## GDI1 (Rab GDP dissociation inhibitor) in Gallus gallus

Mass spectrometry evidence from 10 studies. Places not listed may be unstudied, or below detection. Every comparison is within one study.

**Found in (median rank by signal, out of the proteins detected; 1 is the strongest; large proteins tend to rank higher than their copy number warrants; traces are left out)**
brain; #52 of 6300 (1 study)
midbrain; #68 of 5800 (1 study)
bursa of Fabricius (Gallus gallus with Reticuloendotheliosis virus); #73 of 5600 (1 study)
DT40 cells; #87 of 4100 (1 study)
chondrogenic micromass culture; #200 of 5900 (1 study)
embryonic fibroblasts; #170 of 2300 (1 study)
liver; #370 of 5300 (1 study)
blood plasma; #230 of 660 (1 study)
breast muscle; #230 of 400 (1 study)

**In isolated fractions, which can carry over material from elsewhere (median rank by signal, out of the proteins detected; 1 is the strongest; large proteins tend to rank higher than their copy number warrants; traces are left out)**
pectoralis major muscle, sarcoplasmic reticulum; #220 of 1700 (1 study)
DT40 cells, chromatin; #530 of 4200 (1 study)

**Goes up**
day 15 vs day 1 of chondrogenic culture, in chondrogenic micromass cultures from chicken embryonic limb bud chondroprogenitor cells: 2.1-fold (n=3)
day 6 vs day 1 of chondrogenic culture, in chondrogenic micromass cultures from chicken embryonic limb bud chondroprogenitor cells: 2-fold (n=3)